Proteins co-immunoprecipitated with ARID1A from mouse embryonic stem cells, compared with a control IgG

ARID1A is a DNA-binding subunit of the BAF form of the SWI/SNF chromatin remodelling complex and a frequently mutated tumour suppressor. The mouse embryonic stem cells used here carry a degron that allows ARID1A to be rapidly destroyed, but these pull-downs were taken before depletion, while ARID1A was still present. An anti-ARID1A antibody crosslinked to protein A beads was used to capture ARID1A and its partners from cell lysates, with a non-specific IgG as background control.

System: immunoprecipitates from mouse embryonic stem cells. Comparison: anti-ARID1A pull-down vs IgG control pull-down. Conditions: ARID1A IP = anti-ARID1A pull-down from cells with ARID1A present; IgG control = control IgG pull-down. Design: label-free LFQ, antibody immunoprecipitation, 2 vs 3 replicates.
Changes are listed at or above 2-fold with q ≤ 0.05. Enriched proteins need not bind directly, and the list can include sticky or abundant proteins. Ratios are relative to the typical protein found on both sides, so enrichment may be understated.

Of 409 proteins tested, 16 were enriched.

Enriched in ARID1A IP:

| gene | protein id | fold change | consistent replicates | q |
| --- | --- | --- | --- | --- |
| Smarca4 | Q3TKT4 | 3700x | 2/2 | 5e-05 |
| Arid1a | A2BH40 | 1300x | 2/2 | 4e-05 |
| Smarcc1 | P97496 | 400x | 2/2 | 4e-05 |
| Smarce1 | O54941 | 380x | 2/2 | 0.0005 |
| Kmt2d | Q6PDK2 | 380x | 2/2 | 0.001 |
| Smarcd1 | Q61466 | 350x | 2/2 | 0.0002 |
| Ss18 | Q62280 | 240x | 2/2 | 0.002 |
| Carm1 | Q9WVG6 | 220x | 2/2 | 0.0004 |
| Actl6a | Q9Z2N8 | 170x | 2/2 | 0.001 |
| Tjp2 | Q9Z0U1 | 34x | 2/2 | 0.001 |
| Ep300 | B2RWS6 | 32x | 2/2 | 0.01 |
| Tfg | Q9D828 | 20x | 2/2 | 0.005 |
| Ash2l | E9PU93 | 18x | 2/2 | 0.0006 |
| Api5 | O35841 | 7.1x | 2/2 | 0.02 |
| Mthfd1 | Q922D8 | 5.3x | 2/2 | 0.03 |
| Pebp1 | P70296 | 5x | 2/2 | 0.05 |

Most of the top-ranked proteins are core BAF subunits: the SMARCA4 ATPase, SMARCC1, SMARCE1, SMARCD1, SS18 and ACTL6A, alongside the bait itself. The histone methyltransferase KMT2D (MLL4), the arginine methyltransferase CARM1 and the acetyltransferase EP300 also co-precipitate, which fits the links between BAF, MLL3/4 enhancer complexes and EP300 at enhancers. These figures show enrichment over an IgG background, not how abundant each protein is in the cell.